## Macaca fascicularis ATP5F1D, ATP synthase F1 subunit delta

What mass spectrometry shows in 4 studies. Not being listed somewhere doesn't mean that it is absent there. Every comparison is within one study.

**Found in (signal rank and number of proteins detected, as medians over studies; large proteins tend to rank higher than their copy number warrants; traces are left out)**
liver; no. 500 of 4300 (1 study)
sperm; no. 610 of 1500 (1 study)
cerebral cortex; no. 1300 of 5300 (1 study)
spinal cord; no. 1600 of 5200 (1 study)

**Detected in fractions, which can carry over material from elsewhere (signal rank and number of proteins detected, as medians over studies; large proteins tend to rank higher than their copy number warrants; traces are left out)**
cerebral cortex, synaptosomes; no. 86 of 7900 (1 study)